## Protein differences between human foreskin fibroblasts and H9 embryonic stem cells (1 to 270 of 4872)

Human foreskin fibroblasts, a somatic cell type, are compared with undifferentiated H9 embryonic stem cells. The two come from different donors and were grown in different media, the fibroblasts with fetal bovine serum and the stem cells in a defined serum-free medium on laminin.

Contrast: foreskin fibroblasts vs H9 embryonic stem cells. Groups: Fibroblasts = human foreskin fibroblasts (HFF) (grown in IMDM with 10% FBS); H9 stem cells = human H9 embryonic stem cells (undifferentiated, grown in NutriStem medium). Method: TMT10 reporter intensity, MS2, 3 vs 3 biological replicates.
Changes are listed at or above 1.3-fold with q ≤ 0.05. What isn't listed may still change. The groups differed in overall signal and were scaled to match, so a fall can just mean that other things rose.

Of 9000 proteins compared, 2573 were higher and 2299 lower in “Fibroblasts” than in “H9 stem cells”.

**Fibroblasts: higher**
Gene	Name	Fold	Consistent replicates
RIMKLB	Beta-citrylglutamate synthase B	32-fold	3/3
SLC35B3	Adenosine 3'-phospho 5'-phosphosulfate transporter 2	18-fold	3/3
ZBED4	Zinc finger BED domain-containing protein 4	18-fold	3/3
GPNMB	Transmembrane glycoprotein NMB	15-fold	3/3
CCDC9B	Coiled-coil domain-containing protein 9B	15-fold	3/3
S100A6	Protein S100-A6	14-fold	3/3
CSRP1	Cysteine and glycine-rich protein 1	12-fold	3/3
AMOT	Angiomotin	11-fold	3/3
ADIRF	Adipogenesis regulatory factor	10-fold	3/3
DKK1	Dickkopf-related protein 1	9.8-fold	3/3
OXTR	Oxytocin receptor	9.6-fold	3/3
FANCL	E3 ubiquitin-protein ligase FANCL	9.6-fold	3/3
NT5E	5'-nucleotidase	9.5-fold	3/3
SQOR	Sulfide:quinone oxidoreductase, mitochondrial	9.5-fold	3/3
CD99L2	CD99 antigen-like protein 2	9.1-fold	3/3
AHNAK	Neuroblast differentiation-associated protein AHNAK	8.8-fold	3/3
LPXN	Leupaxin	8.8-fold	3/3
TMEM119	Transmembrane protein 119	8.8-fold	3/3
NQO1	NAD(P)H dehydrogenase [quinone] 1	8.6-fold	3/3
TGFBI	Transforming growth factor-beta-induced protein ig-h3	8.6-fold	3/3
ANPEP	Aminopeptidase N	8.4-fold	3/3
NNMT	Nicotinamide N-methyltransferase	8.4-fold	3/3
FAS	Tumor necrosis factor receptor superfamily member 6	8.4-fold	3/3
LGALS1	Galectin-1	8.3-fold	3/3
SERPINB2	Plasminogen activator inhibitor 2	8.3-fold	3/3
IGF2	Insulin-like growth factor 2	8.2-fold	3/3
P4HA2	Prolyl 4-hydroxylase subunit alpha-2	8.2-fold	3/3
VEGFC	Vascular endothelial growth factor C	8.2-fold	3/3
MVP	Major vault protein	8-fold	3/3
FAP	Prolyl endopeptidase FAP	7.9-fold	3/3
ZC3HAV1L	Zinc finger CCCH-type antiviral protein 1-like	7.8-fold	3/3
VIM	Vimentin	7.7-fold	3/3
TIMP3	Metalloproteinase inhibitor 3	7.6-fold	3/3
CAV2	Caveolin-2	7.6-fold	3/3
CAVIN1	Caveolae-associated protein 1	7.6-fold	3/3
COL1A1	Collagen alpha-1(I) chain	7.5-fold	3/3
CD44	CD44 antigen	7.4-fold	3/3
CLEC3B	Tetranectin	7.4-fold	3/3
ANXA1	Annexin A1	7.4-fold	3/3
COPZ2	Coatomer subunit zeta-2	7.4-fold	3/3
TSPO	Translocator protein	7.3-fold	3/3
LMO7	LIM domain only protein 7	7.2-fold	3/3
ALDH1L1	Cytosolic 10-formyltetrahydrofolate dehydrogenase	7.2-fold	3/3
SGCD	Delta-sarcoglycan	7.2-fold	3/3
CDKN1A	Cyclin-dependent kinase inhibitor 1	7.2-fold	3/3
HSPB7	Heat shock protein beta-7	7.1-fold	3/3
PRRX1	Paired mesoderm homeobox protein 1	7-fold	3/3
COL6A3	Collagen alpha-3(VI) chain	7-fold	3/3
COL1A2	Collagen alpha-2(I) chain	7-fold	3/3
CTSK	Cathepsin K	7-fold	3/3
SLC16A3	Monocarboxylate transporter 4	7-fold	3/3
SETD7	Histone-lysine N-methyltransferase SETD7	7-fold	3/3
ANXA2/ANXA2P2	Annexin A2	7-fold	3/3
GSTT2B/GSTT2	Glutathione S-transferase theta-2B	6.9-fold	3/3
MYOF	Myoferlin	6.9-fold	3/3
DDR2	Discoidin domain-containing receptor 2	6.9-fold	3/3
LGALS3	Galectin-3	6.9-fold	3/3
NME7	Nucleoside diphosphate kinase homolog 7	6.9-fold	3/3
FKBP9	Peptidyl-prolyl cis-trans isomerase FKBP9	6.9-fold	3/3
GBP1	Guanylate-binding protein 1	6.9-fold	3/3
TMEM263	Transmembrane protein 263	6.9-fold	3/3
MGLL	Monoglyceride lipase	6.9-fold	3/3
IGFBP5	Insulin-like growth factor-binding protein 5	6.8-fold	3/3
AKR1C1	Aldo-keto reductase family 1 member C1	6.7-fold	3/3
MT1E	Metallothionein-1E	6.7-fold	3/3
DPP4	Dipeptidyl peptidase 4	6.6-fold	3/3
OCC1	Overexpressed in colon carcinoma 1 protein	6.6-fold	3/3
FN1	Fibronectin	6.6-fold	3/3
TGFB1I1	Transforming growth factor beta-1-induced transcript 1 protein	6.6-fold	3/3
MBNL1	Muscleblind-like protein 1	6.6-fold	3/3
SEPTIN5	Septin-5	6.6-fold	3/3
LMNA	Prelamin-A/C	6.5-fold	3/3
EHD2	EH domain-containing protein 2	6.5-fold	3/3
ALDH1A1	Aldehyde dehydrogenase 1A1	6.5-fold	3/3
CAV1	Caveolin-1	6.4-fold	3/3
CEMIP	Cell migration-inducing and hyaluronan-binding protein	6.4-fold	3/3
DDX3Y	ATP-dependent RNA helicase DDX3Y	6.4-fold	3/3
CXCL12	Stromal cell-derived factor 1	6.4-fold	3/3
ADAMTS1	A disintegrin and metalloproteinase with thrombospondin motifs 1	6.3-fold	3/3
FAM114A1	Protein NOXP20	6.3-fold	3/3
ALDH1L2	Mitochondrial 10-formyltetrahydrofolate dehydrogenase	6.3-fold	3/3
CTSB	Cathepsin B	6.3-fold	3/3
DAB2	Disabled homolog 2	6.2-fold	3/3
SCIN	Scinderin	6.2-fold	3/3
CAVIN2	Caveolae-associated protein 2	6.2-fold	3/3
DCN	Decorin	6.1-fold	3/3
SAMD9	Sterile alpha motif domain-containing protein 9	6.1-fold	3/3
UAP1L1	UDP-N-acetylhexosamine pyrophosphorylase-like protein 1	6.1-fold	3/3
CCN1	CCN family member 1	6-fold	3/3
COL3A1	Collagen alpha-1(III) chain	6-fold	3/3
TOM1L2	TOM1-like protein 2	6-fold	3/3
RFTN1	Raftlin	6-fold	3/3
ACOX2	Peroxisomal acyl-coenzyme A oxidase 2	6-fold	3/3
ART4	Ecto-ADP-ribosyltransferase 4	5.9-fold	3/3
ECM1	Extracellular matrix protein 1	5.9-fold	3/3
CAVIN3	Caveolae-associated protein 3	5.9-fold	3/3
LRRC15	Leucine-rich repeat-containing protein 15	5.9-fold	3/3
ENG	Endoglin	5.9-fold	3/3
CD109	CD109 antigen	5.9-fold	3/3
MMP1	Interstitial collagenase	5.9-fold	3/3
ATL3	Atlastin-3	5.9-fold	3/3
CASP4	Caspase-4	5.9-fold	3/3
BEND5	BEN domain-containing protein 5	5.8-fold	3/3
TFPI2	Tissue factor pathway inhibitor 2	5.8-fold	3/3
ANXA4	Annexin A4	5.8-fold	3/3
AK5	Adenylate kinase isoenzyme 5	5.8-fold	3/3
S100A4	Protein S100-A4	5.8-fold	3/3
JUNB	Transcription factor JunB	5.7-fold	3/3
SERPINE2	Glia-derived nexin	5.7-fold	3/3
BST1	ADP-ribosyl cyclase/cyclic ADP-ribose hydrolase 2	5.7-fold	3/3
CAMK2D	Calcium/calmodulin-dependent protein kinase type II subunit delta	5.7-fold	3/3
CCDC92	Coiled-coil domain-containing protein 92	5.7-fold	3/3
ELN	Elastin	5.6-fold	3/3
MMP2	72 kDa type IV collagenase	5.6-fold	3/3
PTGS1	Prostaglandin G/H synthase 1	5.6-fold	3/3
UAP1	UDP-N-acetylhexosamine pyrophosphorylase	5.6-fold	3/3
ARID5B	AT-rich interactive domain-containing protein 5B	5.5-fold	3/3
THBS1	Thrombospondin-1	5.5-fold	3/3
TYMP	Thymidine phosphorylase	5.5-fold	3/3
SLC4A4	Electrogenic sodium bicarbonate cotransporter 1	5.5-fold	3/3
AHNAK2	Protein AHNAK2	5.5-fold	3/3
COL6A2	Collagen alpha-2(VI) chain	5.4-fold	3/3
MBNL2	Muscleblind-like protein 2	5.4-fold	3/3
CREB3L1	Cyclic AMP-responsive element-binding protein 3-like protein 1	5.4-fold	3/3
NAV3	Neuron navigator 3	5.3-fold	3/3
CD59	CD59 glycoprotein	5.3-fold	3/3
TNFRSF11B	Tumor necrosis factor receptor superfamily member 11B	5.2-fold	3/3
DNAJB4	DnaJ homolog subfamily B member 4	5.2-fold	3/3
THBS3	Thrombospondin-3	5.2-fold	3/3
SAMD9L	Sterile alpha motif domain-containing protein 9-like	5.2-fold	3/3
AASDH	Beta-alanine-activating enzyme	5.2-fold	3/3
APBB1IP	Amyloid beta A4 precursor protein-binding family B member 1-interacting protein	5.2-fold	3/3
PLEC	Plectin	5.2-fold	3/3
CFL2	Cofilin-2	5.1-fold	3/3
PSMB10	Proteasome subunit beta type-10	5.1-fold	3/3

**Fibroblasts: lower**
Gene	Protein name	Fold	Consistent replicates
FGFBP3	Fibroblast growth factor-binding protein 3	8.8-fold	3/3
TMOD1	Tropomodulin-1	7.9-fold	3/3
POU5F1	POU domain, class 5, transcription factor 1	7.6-fold	3/3
CLDN6	Claudin-6	6.8-fold	3/3
CALB1	Calbindin	6.4-fold	3/3
DPPA4	Developmental pluripotency-associated protein 4	5.9-fold	3/3
FOXD3	Forkhead box protein D3	5.6-fold	3/3
SMPDL3B	Acid sphingomyelinase-like phosphodiesterase 3b	5.5-fold	3/3
SCD	Stearoyl-CoA desaturase	5.2-fold	3/3
L1TD1	LINE-1 type transposase domain-containing protein 1	5.2-fold	3/3
SCG3	Secretogranin-3	5-fold	3/3
OTX2	Homeobox protein OTX2	4.6-fold	3/3
KCTD14	BTB/POZ domain-containing protein KCTD14	4.5-fold	3/3
PCDH1	Protocadherin-1	4.4-fold	3/3
FXYD7	FXYD domain-containing ion transport regulator 7	4.4-fold	3/3
TNFRSF8	Tumor necrosis factor receptor superfamily member 8	4.4-fold	3/3
TMEM97	Sigma intracellular receptor 2	4.4-fold	3/3
DNMT3B	DNA (cytosine-5)-methyltransferase 3B	4.3-fold	3/3
HMGCS1	Hydroxymethylglutaryl-CoA synthase, cytoplasmic	4.2-fold	3/3
SYT6	Synaptotagmin-6	4.1-fold	3/3
SYT2	Synaptotagmin-2	4.1-fold	3/3
PRKCQ	Protein kinase C theta type	4.1-fold	3/3
RBPMS2	RNA-binding protein with multiple splicing 2	4-fold	3/3
ANOS1	Anosmin-1	4-fold	3/3
CHST6/CHST5	Carbohydrate sulfotransferase 6	4-fold	3/3
FADS2	Acyl-CoA 6-desaturase	3.9-fold	3/3
SIX5	Homeobox protein SIX5	3.9-fold	3/3
ESRP2	Epithelial splicing regulatory protein 2	3.9-fold	3/3
PRKCB	Protein kinase C beta type	3.8-fold	3/3
C1orf226	Uncharacterized protein C1orf226	3.8-fold	3/3
PODXL	Podocalyxin	3.8-fold	3/3
SALL4	Sal-like protein 4	3.8-fold	3/3
GPC4	Glypican-4	3.8-fold	3/3
AFM	Afamin	3.7-fold	3/3
USP44	Ubiquitin carboxyl-terminal hydrolase 44	3.7-fold	3/3
PCYT1B	Choline-phosphate cytidylyltransferase B	3.7-fold	3/3
POLR3G	DNA-directed RNA polymerase III subunit RPC7	3.6-fold	3/3
VRTN	Vertnin	3.6-fold	3/3
SPIN4	Spindlin-4	3.6-fold	3/3
PRDM14	PR domain zinc finger protein 14	3.6-fold	3/3
TRIML2	Probable E3 ubiquitin-protein ligase TRIML2	3.6-fold	3/3
EPCAM	Epithelial cell adhesion molecule	3.5-fold	3/3
A1BG	Alpha-1B-glycoprotein	3.5-fold	3/3
PAIP2B	Polyadenylate-binding protein-interacting protein 2B	3.5-fold	3/3
SC5D	Lathosterol oxidase	3.5-fold	3/3
SLC6A8	Sodium- and chloride-dependent creatine transporter 1	3.4-fold	3/3
ESRP1	Epithelial splicing regulatory protein 1	3.4-fold	3/3
CCNB1	G2/mitotic-specific cyclin-B1	3.4-fold	3/3
SPINT2	Kunitz-type protease inhibitor 2	3.4-fold	3/3
VANGL2	Vang-like protein 2	3.4-fold	3/3
H2AC25/H2AC7/H2AC4	Histone H2A type 3	3.4-fold	3/3
GCA	Grancalcin	3.3-fold	3/3
CDH1	Cadherin-1	3.3-fold	3/3
HELLS	Lymphoid-specific helicase	3.2-fold	3/3
ZNF85	Zinc finger protein 85	3.2-fold	3/3
AASS	Alpha-aminoadipic semialdehyde synthase, mitochondrial	3.2-fold	3/3
LCK	Tyrosine-protein kinase Lck	3.2-fold	3/3
ORM1	Alpha-1-acid glycoprotein 1	3.2-fold	3/3
FHIP1A	FHF complex subunit HOOK-interacting protein 1A	3.2-fold	3/3
AIF1L	Allograft inflammatory factor 1-like	3.1-fold	3/3
TESC	Calcineurin B homologous protein 3	3.1-fold	3/3
HMGN5	High mobility group nucleosome-binding domain-containing protein 5	3-fold	3/3
SYN3	Synapsin-3	3-fold	3/3
BST2	Bone marrow stromal antigen 2	3-fold	3/3
ZIC3/ZIC1	Zinc finger protein ZIC 3	3-fold	3/3
NOVA2	RNA-binding protein Nova-2	3-fold	3/3
LIN28A	Protein lin-28 homolog A	3-fold	3/3
KPNA2	Importin subunit alpha-1	3-fold	3/3
GFPT2	Glutamine--fructose-6-phosphate aminotransferase [isomerizing] 2	3-fold	3/3
GMNN	Geminin	3-fold	3/3
SORL1	Sortilin-related receptor	3-fold	3/3
VSNL1	Visinin-like protein 1	3-fold	3/3
SARDH	Sarcosine dehydrogenase, mitochondrial	3-fold	3/3
PSIP1	PC4 and SFRS1-interacting protein	3-fold	3/3
SIGIRR	Single Ig IL-1-related receptor	3-fold	3/3
FABP7	Fatty acid-binding protein, brain	3-fold	3/3
FOXO1	Forkhead box protein O1	3-fold	3/3
ERBB2	Receptor tyrosine-protein kinase erbB-2	2.9-fold	3/3
PWWP2A	PWWP domain-containing protein 2A	2.9-fold	3/3
ZNF724	Zinc finger protein 724	2.9-fold	3/3
NANOG/NANOGP1/NANOGP8	Homeobox protein NANOG	2.9-fold	3/3
GINS4	DNA replication complex GINS protein SLD5	2.9-fold	3/3
TRIM24	Transcription intermediary factor 1-alpha	2.9-fold	3/3
ESPN	Espin	2.9-fold	3/3
ATP1A2	Sodium/potassium-transporting ATPase subunit alpha-2	2.9-fold	3/3
SLC25A29	Mitochondrial basic amino acids transporter	2.9-fold	3/3
CBX2	Chromobox protein homolog 2	2.9-fold	3/3
TCF7L1	Transcription factor 7-like 1	2.8-fold	3/3
MIS18A	Protein Mis18-alpha	2.8-fold	3/3
PIN4	Peptidyl-prolyl cis-trans isomerase NIMA-interacting 4	2.8-fold	3/3
ARHGAP19	Rho GTPase-activating protein 19	2.8-fold	3/3
SOX3	Transcription factor SOX-3	2.8-fold	3/3
DNMT3A	DNA (cytosine-5)-methyltransferase 3A	2.8-fold	3/3
CYP2S1	Cytochrome P450 2S1	2.8-fold	3/3
PROM1	Prominin-1	2.8-fold	3/3
NASP	Nuclear autoantigenic sperm protein	2.7-fold	3/3
GNAO1	Guanine nucleotide-binding protein G(o) subunit alpha	2.7-fold	3/3
MBTD1	MBT domain-containing protein 1	2.7-fold	3/3
PLS1	Plastin-1	2.7-fold	3/3
HPDL	4-hydroxyphenylpyruvate dioxygenase-like protein	2.7-fold	3/3
PIPOX	Peroxisomal sarcosine oxidase	2.7-fold	3/3
FGD5	FYVE, RhoGEF and PH domain-containing protein 5	2.7-fold	3/3
ZC4H2	Zinc finger C4H2 domain-containing protein	2.7-fold	3/3
GYG2	Glycogenin-2	2.7-fold	3/3
CGNL1	Cingulin-like protein 1	2.7-fold	3/3
STRBP	Spermatid perinuclear RNA-binding protein	2.7-fold	3/3
TMEM164	Transmembrane protein 164	2.7-fold	3/3
FTL	Ferritin light chain	2.7-fold	3/3
TFAM	Transcription factor A, mitochondrial	2.7-fold	3/3
TRIM71	E3 ubiquitin-protein ligase TRIM71	2.7-fold	3/3
SLC38A1	Sodium-coupled neutral amino acid symporter 1	2.7-fold	3/3
ARHGEF16	Rho guanine nucleotide exchange factor 16	2.7-fold	3/3
TMT1A	Thiol S-methyltransferase TMT1A	2.6-fold	3/3
SNCG	Gamma-synuclein	2.6-fold	3/3
MTARC1	Mitochondrial amidoxime-reducing component 1	2.6-fold	3/3
NLGN4X/NLGN4Y	Neuroligin-4, X-linked	2.6-fold	3/3
ARHGEF9	Rho guanine nucleotide exchange factor 9	2.6-fold	3/3
PCP4L1	Purkinje cell protein 4-like protein 1	2.6-fold	3/3
PDK3	[Pyruvate dehydrogenase (acetyl-transferring)] kinase isozyme 3, mitochondrial	2.6-fold	3/3
CHEK2	Serine/threonine-protein kinase Chk2	2.6-fold	3/3
CKMT1A	Creatine kinase U-type, mitochondrial	2.6-fold	3/3
GPM6B	Glycoprotein M6B	2.6-fold	3/3
MARCKSL1	MARCKS-related protein	2.6-fold	3/3
ARID3B	AT-rich interactive domain-containing protein 3B	2.6-fold	3/3
PCLAF	PCNA-associated factor	2.6-fold	3/3
IMPA2	Inositol monophosphatase 2	2.6-fold	3/3
TEAD4	Transcriptional enhancer factor TEF-3	2.6-fold	3/3
NOS1AP	Carboxyl-terminal PDZ ligand of neuronal nitric oxide synthase protein	2.6-fold	3/3
CDH3	Cadherin-3	2.6-fold	3/3
ZNF483	Zinc finger protein 483	2.6-fold	3/3
PPIL3	Peptidyl-prolyl cis-trans isomerase-like 3	2.6-fold	3/3
SFRP1	Secreted frizzled-related protein 1	2.6-fold	3/3
ZNF761	Zinc finger protein 761	2.6-fold	3/3
CDC25A	M-phase inducer phosphatase 1	2.6-fold	3/3
SNCB	Beta-synuclein	2.6-fold	3/3

Pluripotency proteins (OCT4, DPPA4, FOXD3, L1TD1, DNMT3B, claudin-6, OTX2) are much lower in fibroblasts, which instead carry mesenchymal markers such as NT5E (CD73), aminopeptidase N (CD13), TGFBI, S100A6, galectin-1 and NNMT. Lower levels of lipid and sterol synthesis enzymes (SCD, FADS2, HMGCS1) in fibroblasts may partly reflect the lipid supply in serum, and because the lines come from unrelated donors, some differences may reflect genetic background.